# Chlamydomonas reinhardtii CHLRE_02g108850v5 (Large ribosomal subunit protein bL17c)

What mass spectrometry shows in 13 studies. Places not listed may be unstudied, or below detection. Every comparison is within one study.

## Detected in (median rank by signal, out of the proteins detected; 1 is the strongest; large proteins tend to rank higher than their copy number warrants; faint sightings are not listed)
cultured cells — rank 500 of 2600 (11 studies, middle half 400 to 620)

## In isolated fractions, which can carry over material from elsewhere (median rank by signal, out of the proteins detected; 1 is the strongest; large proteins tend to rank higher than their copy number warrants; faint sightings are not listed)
culture medium — rank 33 of 450 (1 study)

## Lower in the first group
very low CO2 (24 h) vs high CO2, in wild type [Chlamydomonas reinhardtii CC-4349 cells grown photoautotrophically]: 1.7-fold (n=6)

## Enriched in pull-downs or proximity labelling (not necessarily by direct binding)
uL5c-HA pull-down vs untagged control, both at 25 °C [anti-HA pull-downs of plastid ribosomes (uL5c-HA) from Chlamydomonas reinhardtii CC-1690 cells vs anti-HA pull-downs from Chlamydomonas reinhardtii CC-1690 cells without HA-tagged protein]: 52-fold (n=3)
uL5c-HA pull-down vs untagged control, both after 15 min at 40 °C [anti-HA pull-downs of plastid ribosomes (uL5c-HA) from Chlamydomonas reinhardtii CC-1690 cells vs anti-HA pull-downs from Chlamydomonas reinhardtii CC-1690 cells without HA-tagged protein]: 4.2-fold (n=3)
uL5c-HA pull-down vs untagged control, both after 180 min at 40 °C [anti-HA pull-downs of plastid ribosomes (uL5c-HA) from Chlamydomonas reinhardtii CC-1690 cells vs anti-HA pull-downs from Chlamydomonas reinhardtii CC-1690 cells without HA-tagged protein]: 33-fold (n=3)